**Danio rerio MAP7 domain-containing protein 1b isoform X2 (map7d1b)**

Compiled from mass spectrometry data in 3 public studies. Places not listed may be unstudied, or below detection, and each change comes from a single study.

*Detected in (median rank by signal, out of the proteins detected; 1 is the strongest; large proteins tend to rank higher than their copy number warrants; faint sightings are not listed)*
PAC2 cells	#2900 of 6400 (1 study)
embryo	#3300 of 7700 (1 study)
larval trunk	#3600 of 5700 (1 study)

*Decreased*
day 14 (stationary phase) vs day 8 (exponential phase), in zebrafish PAC2 embryonic cell line cultured cells: 1.8x (n=4)
day 28 (late stationary phase) vs day 4 (early exponential phase), in zebrafish PAC2 embryonic cell line cultured cells: 1.9x (n=3)
day 18 (early stationary phase) vs day 7 (mid-exponential phase), in zebrafish PAC2 embryonic cell line cultured cells: 1.6x (n=3)